**ATG10 Ubiquitin-like-conjugating enzyme ATG10, Homo sapiens [Q9H0Y0]**

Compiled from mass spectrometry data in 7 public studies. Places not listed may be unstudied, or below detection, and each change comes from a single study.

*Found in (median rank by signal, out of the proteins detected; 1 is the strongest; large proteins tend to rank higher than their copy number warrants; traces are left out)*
- A2780 cells; rank 4300 of 7300 (1 study)
- PANC-1 cells; rank 5800 of 8400 (1 study)
- HEK293 cells; rank 7400 of 11000 (1 study)

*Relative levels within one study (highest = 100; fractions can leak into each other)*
- PF-382 cells 100, DND-41 cells 92, COG-LL-332h cells 87, COG-LL-319h cells 86, down to TANOUE cells 24

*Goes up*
- H9 human embryonic stem cells differentiating into induced neurons by NGN2 induction | day 4 vs day 0 of neuronal differentiation | 1.4× (n=2)

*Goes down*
- proliferative early-passage human IMR90 lung fibroblasts | DMAG-17 (3 days) vs untreated | 2.1× (n=3)
- human JMSU1 bladder cancer cells | erdafitinib-resistant vs parental | 1.7× (n=3)